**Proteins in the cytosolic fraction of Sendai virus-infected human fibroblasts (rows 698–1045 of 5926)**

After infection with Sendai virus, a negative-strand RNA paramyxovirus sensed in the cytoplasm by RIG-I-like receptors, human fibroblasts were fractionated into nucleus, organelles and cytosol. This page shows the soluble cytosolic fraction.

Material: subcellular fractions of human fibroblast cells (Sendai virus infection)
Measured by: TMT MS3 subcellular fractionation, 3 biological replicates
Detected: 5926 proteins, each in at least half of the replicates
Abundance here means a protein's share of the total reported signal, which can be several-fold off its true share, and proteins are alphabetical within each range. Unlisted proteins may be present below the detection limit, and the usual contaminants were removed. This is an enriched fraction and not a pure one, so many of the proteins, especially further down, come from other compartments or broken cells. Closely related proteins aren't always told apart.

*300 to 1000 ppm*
symbol,accession
ABCF2,Q9UG63
ADSL,P30566
ARIH1,Q9Y4X5
ARPC1B,O15143
CARM1,Q86X55
CIP2A,Q8TCG1
CLASP1,Q7Z460
CLIP2,Q9UDT6
CRABP2,P29373
EDC4,Q6P2E9
EIF2B1,Q14232
FKBP10,Q96AY3
FRYL,O94915
GRHPR,Q9UBQ7
HSPA4L,O95757
IFIT5,Q13325
ILK,Q13418
JPT1,Q9UK76
KPNA1,P52294
KPNA2,P52292
MICAL3,Q7RTP6
MYCBP2,O75592
POLR2B,P30876
PPME1,Q9Y570
PRKAR2A,P13861
PRKCSH,P14314
PTPN12,Q05209
RACK1,P63244
RPA1,P27694
RPS2,P15880
SASH1,O94885
SKP1,P63208
SND1,Q7KZF4
SSRP1,Q08945
SUPT6H,Q7KZ85
SYAP1,Q96A49
TBCE,Q15813
TRIM16,O95361
TSNAX,Q99598

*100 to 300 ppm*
gene_name,protein_id,matched_species
AARSD1,Q9BTE6,Homo sapiens
ABRAXAS2,Q15018,Homo sapiens
ACAP2,Q15057,Homo sapiens
ACO2,Q99798,Homo sapiens
ADA,P00813,Homo sapiens
ADD1,P35611,Homo sapiens
AFG2A,Q8NB90,Homo sapiens
AHCYL1,O43865,Homo sapiens
AHCYL2,Q96HN2,Homo sapiens
AIMP2,Q13155,Homo sapiens
AIP,O00170,Homo sapiens
ALDH16A1,Q8IZ83,Homo sapiens
ANKHD1,Q8IWZ3,Homo sapiens
ANKRD28,O15084,Homo sapiens
ANP32A,P39687,Homo sapiens
ANP32E,Q9BTT0,Homo sapiens
AP1M1,Q9BXS5,Homo sapiens
AP3M1,Q9Y2T2,Homo sapiens
APIP,Q96GX9,Homo sapiens
APRT,P07741,Homo sapiens
ARFGEF2,Q9Y6D5,Homo sapiens
ARHGAP17,Q68EM7,Homo sapiens
ARHGAP29,Q52LW3,Homo sapiens
ARHGEF12,Q9NZN5,Homo sapiens
ARHGEF17,Q96PE2,Homo sapiens
ARL3,P36405,Homo sapiens
ARPC5,O15511,Homo sapiens
ASMTL,O95671,Homo sapiens
ATE1,O95260,Homo sapiens
ATG7,O95352,Homo sapiens
ATOX1,O00244,Homo sapiens
ATP6V1E1,P36543,Homo sapiens
BCAR1,P56945,Homo sapiens
BCCIP,Q9P287,Homo sapiens
BICD2,Q8TD16,Homo sapiens
BLVRA,P53004,Homo sapiens
BPNT1,O95861,Homo sapiens
BTF3L4,Q96K17,Homo sapiens
C11orf54,Q9H0W9,Homo sapiens
C11orf68,Q9H3H3,Homo sapiens
CAB39,Q9Y376,Homo sapiens
CAMK2D,Q13557,Homo sapiens
CAMSAP2,Q08AD1,Homo sapiens
CAPG,P40121,Homo sapiens
CAPZA2,P47755,Homo sapiens
CASP3,P42574,Homo sapiens
CAVIN1,Q6NZI2,Homo sapiens
CBS,P35520,Homo sapiens
CCAR2,Q8N163,Homo sapiens
CDC42BPB,Q9Y5S2,Homo sapiens
CDV3,Q9UKY7,Homo sapiens
CENPE,Q02224,Homo sapiens
CENPF,P49454,Homo sapiens
CHMP4B,Q9H444,Homo sapiens
CLASP2,O75122,Homo sapiens
COG6,Q9Y2V7,Homo sapiens
COPE,O14579,Homo sapiens
CPPED1,Q9BRF8,Homo sapiens
CRK,P46108,Homo sapiens
CRYBG3,Q68DQ2,Homo sapiens
CSNK2A1,P68400,Homo sapiens
CUL2,Q13617,Homo sapiens
CUL3,Q13618,Homo sapiens
CUL4A,Q13619,Homo sapiens
CZIB,Q9NWV4,Homo sapiens
DAP,P51397,Homo sapiens
DCTN4,Q9UJW0,Homo sapiens
DDT,P30046,Homo sapiens
DDX1,Q92499,Homo sapiens
DDX6,P26196,Homo sapiens
DERA,Q9Y315,Homo sapiens
DES,P17661,Homo sapiens
DFFA,O00273,Homo sapiens
DHFR,P00374,Homo sapiens
DHPS,P49366,Homo sapiens
DIAPH3,Q9NSV4,Homo sapiens
DIS3L2,Q8IYB7,Homo sapiens
DNAJA1,P31689,Homo sapiens
DNAJA2,O60884,Homo sapiens
DNAJB1,P25685,Homo sapiens
DOCK7,Q96N67,Homo sapiens
DPYD,Q12882,Homo sapiens
DRG2,P55039,Homo sapiens
DTYMK,P23919,Homo sapiens
DYNC1I2,Q13409,Homo sapiens
DYNLRB1,Q9NP97,Homo sapiens
EHBP1,Q8NDI1,Homo sapiens
EHBP1L1,Q8N3D4,Homo sapiens
EHD4,Q9H223,Homo sapiens
EIF2S1,P05198,Homo sapiens
EIF3E,P60228,Homo sapiens
EIF3F,O00303,Homo sapiens
EIF4H,Q15056,Homo sapiens
ELAC2,Q9BQ52,Homo sapiens
EML1,O00423,Homo sapiens
EML2,O95834,Homo sapiens
ENOPH1,Q9UHY7,Homo sapiens
ENSA,O43768,Homo sapiens
EPS15L1,Q9UBC2,Homo sapiens
EPS8,Q12929,Homo sapiens
ERC1,Q8IUD2,Homo sapiens
FAH,P16930,Homo sapiens
FAM120A,Q9NZB2,Homo sapiens
FHIP2A,Q5W0V3,Homo sapiens
FHOD1,Q9Y613,Homo sapiens
FNTA,P49354,Homo sapiens
G3BP1,Q13283,Homo sapiens
GAK,O14976,Homo sapiens
GALE,Q14376,Homo sapiens
GALK1,P51570,Homo sapiens
GCC2,Q8IWJ2,Homo sapiens
GCLM,P48507,Homo sapiens
GMPR2,Q9P2T1,Homo sapiens
GNL1,P36915,Homo sapiens
GNPDA1,P46926,Homo sapiens
GRB2,P62993,Homo sapiens
GTPBP1,O00178,Homo sapiens
HAT1,O14929,Homo sapiens
HEBP2,Q9Y5Z4,Homo sapiens
HK1,P19367,Homo sapiens
HMGCS1,Q01581,Homo sapiens
HOOK3,Q86VS8,Homo sapiens
HSPA12A,O43301,Homo sapiens
HSPBP1,Q9NZL4,Homo sapiens
HYOU1,Q9Y4L1,Homo sapiens
IMPA1,P29218,Homo sapiens
IMPDH1,P20839,Homo sapiens
INPP4B,O15327,Homo sapiens
IPO9,Q96P70,Homo sapiens
JPT2,Q9H910,Homo sapiens
KIF5A,Q12840,Homo sapiens
KPNA4,O00629,Homo sapiens
LIG1,P18858,Homo sapiens
LIMA1,Q9UHB6,Homo sapiens
LMOD1,P29536,Homo sapiens
LTN1,O94822,Homo sapiens
MALT1,Q9UDY8,Homo sapiens
MAP2K1,Q02750,Homo sapiens
MAP2K3,P46734,Homo sapiens
MAP7D1,Q3KQU3,Homo sapiens
MCMBP,Q9BTE3,Homo sapiens
MKLN1,Q9UL63,Homo sapiens
MMS19,Q96T76,Homo sapiens
MPI,P34949,Homo sapiens
MTAP,Q13126,Homo sapiens
MTCL1,Q9Y4B5,Homo sapiens
MTOR,P42345,Homo sapiens
MVD,P53602,Homo sapiens
MX1,P20591,Homo sapiens
MYG1,Q9HB07,Homo sapiens
MYL6B,P14649,Homo sapiens
MYO10,Q9HD67,Homo sapiens
NAA10,P41227,Homo sapiens
NAA50,Q9GZZ1,Homo sapiens
NAPG,Q99747,Homo sapiens
NAV1,Q8NEY1,Homo sapiens
NAXE,Q8NCW5,Homo sapiens
NCAPG,Q9BPX3,Homo sapiens
NCAPH,Q15003,Homo sapiens
NCKAP1,Q9Y2A7,Homo sapiens
NCOA7,Q8NI08,Homo sapiens
NDC80,O14777,Homo sapiens
NDRG1,Q92597,Homo sapiens
NEDD4,P46934,Homo sapiens
NEK7,Q8TDX7,Homo sapiens
NEMF,O60524,Homo sapiens
NFKB2,Q00653,Homo sapiens
NHERF1,O14745,Homo sapiens
NLN,Q9BYT8,Homo sapiens
NNMT,P40261,Homo sapiens
NPLOC4,Q8TAT6,Homo sapiens
NRBP1,Q9UHY1,Homo sapiens
NT5C2,P49902,Homo sapiens
NT5DC1,Q5TFE4,Homo sapiens
NUCKS1,Q9H1E3,Homo sapiens
NUDT5,Q9UKK9,Homo sapiens
NUP214,P35658,Homo sapiens
NUP93,Q8N1F7,Homo sapiens
OGFR,Q9NZT2,Homo sapiens
OTUB1,Q96FW1,Homo sapiens
OXR1,Q8N573,Homo sapiens
P/V/C,P14252,Sendai virus
PACS1,Q6VY07,Homo sapiens
PACSIN2,Q9UNF0,Homo sapiens
PALLD,Q8WX93,Homo sapiens
PALM2AKAP2,Q9Y2D5,Homo sapiens
PANK4,Q9NVE7,Homo sapiens
PARP14,Q460N5,Homo sapiens
PCBP3,P57721,Homo sapiens
PCNT,O95613,Homo sapiens
PCYT2,Q99447,Homo sapiens
PDCD5,O14737,Homo sapiens
PDLIM7,Q9NR12,Homo sapiens
PEA15,Q15121,Homo sapiens
PFDN2,Q9UHV9,Homo sapiens
PGLS,O95336,Homo sapiens
PHLDB1,Q86UU1,Homo sapiens
PHPT1,Q9NRX4,Homo sapiens
PITPNA,Q00169,Homo sapiens
PLA2G4A,P47712,Homo sapiens
PLAA,Q9Y263,Homo sapiens
PLPBP,O94903,Homo sapiens
POLA1,P09884,Homo sapiens
PPAT,Q06203,Homo sapiens
PPID,Q08752,Homo sapiens
PPP1CA,P62136,Homo sapiens
PPP2R3A,Q06190,Homo sapiens
PPP3CA,Q08209,Homo sapiens
PPP3R1,P63098,Homo sapiens
PPP6C,O00743,Homo sapiens
PREPL,Q4J6C6,Homo sapiens
PRKCD,Q05655,Homo sapiens
PRMT3,O60678,Homo sapiens
PRPS2,P11908,Homo sapiens
PSMB1,P20618,Homo sapiens
PSMB3,P49720,Homo sapiens
PSMB7,Q99436,Homo sapiens
PSMD10,O75832,Homo sapiens
PSMD6,Q15008,Homo sapiens
PSMD7,P51665,Homo sapiens
PSMD9,O00233,Homo sapiens
PSME4,Q14997,Homo sapiens
PTGES3,Q15185,Homo sapiens
PTPA,Q15257,Homo sapiens
RAB1A,P62820,Homo sapiens
RASA1,P20936,Homo sapiens
RBBP7,Q16576,Homo sapiens
RELCH,Q9P260,Homo sapiens
REXO2,Q9Y3B8,Homo sapiens
RIC8A,Q9NPQ8,Homo sapiens
RIPK1,Q13546,Homo sapiens
RIPOR1,Q6ZS17,Homo sapiens
RPL10,P27635,Homo sapiens
RPL10A,P62906,Homo sapiens
RPL17,P18621,Homo sapiens
RPL21,P46778,Homo sapiens
RPL6,Q02878,Homo sapiens
RPL8,P62917,Homo sapiens
RPS23,P62266,Homo sapiens
RPS4X,P62701,Homo sapiens
RPS6KA3,P51812,Homo sapiens
RPS9,P46781,Homo sapiens
RPSA,P08865,Homo sapiens
RRM2,P31350,Homo sapiens
RTF1,Q92541,Homo sapiens
RUFY1,Q96T51,Homo sapiens
SACS,Q9NZJ4,Homo sapiens
SAMHD1,Q9Y3Z3,Homo sapiens
SEC13,P55735,Homo sapiens
SEC24A,O95486,Homo sapiens
SEC24C,P53992,Homo sapiens
SERPINB1,P30740,Homo sapiens
SF3B3,Q15393,Homo sapiens
SGTA,O43765,Homo sapiens
SH3BGRL,O75368,Homo sapiens
SKIC3,Q6PGP7,Homo sapiens
SMAP,O00193,Homo sapiens
SNX6,Q9UNH7,Homo sapiens
SORD,Q00796,Homo sapiens
SPAG5,Q96R06,Homo sapiens
SPART,Q8N0X7,Homo sapiens
SQSTM1,Q13501,Homo sapiens
STAM,Q92783,Homo sapiens
STARD13,Q9Y3M8,Homo sapiens
STK39,Q9UEW8,Homo sapiens
SUPT5H,O00267,Homo sapiens
SYNCRIP,O60506,Homo sapiens
SYNJ2,O15056,Homo sapiens
TACC1,O75410,Homo sapiens
TACC2,O95359,Homo sapiens
TBC1D15,Q8TC07,Homo sapiens
THUMPD1,Q9NXG2,Homo sapiens
TNC,P24821,Homo sapiens
TP53I3,Q53FA7,Homo sapiens
TPD52L2,O43399,Homo sapiens
TPM2,P07951,Homo sapiens
TRIP10,Q15642,Homo sapiens
TRIP11,Q15643,Homo sapiens
TRIP13,Q15645,Homo sapiens
TTC1,Q99614,Homo sapiens
TXNDC5,Q8NBS9,Homo sapiens
UACA,Q9BZF9,Homo sapiens
UAP1L1,Q3KQV9,Homo sapiens
UBA3,Q8TBC4,Homo sapiens
UBA5,Q9GZZ9,Homo sapiens
UBE2K,P61086,Homo sapiens
UBE2M,P61081,Homo sapiens
UBE2V1,Q13404,Homo sapiens
UBE2Z,Q9H832,Homo sapiens
UBE4B,O95155,Homo sapiens
UBQLN2,Q9UHD9,Homo sapiens
UBR1,Q8IWV7,Homo sapiens
UBR5,O95071,Homo sapiens
UGGT1,Q9NYU2,Homo sapiens
UNC45A,Q9H3U1,Homo sapiens
USP4,Q13107,Homo sapiens
VAT1,Q99536,Homo sapiens
VAV2,P52735,Homo sapiens
VPS13C,Q709C8,Homo sapiens
VPS26A,O75436,Homo sapiens
VPS4A,Q9UN37,Homo sapiens
VTA1,Q9NP79,Homo sapiens
WASHC5,Q12768,Homo sapiens
XPO5,Q9HAV4,Homo sapiens
XRN1,Q8IZH2,Homo sapiens
ZC3HAV1,Q7Z2W4,Homo sapiens
ZRANB2,O95218,Homo sapiens
ZW10,O43264,Homo sapiens
ZZEF1,O43149,Homo sapiens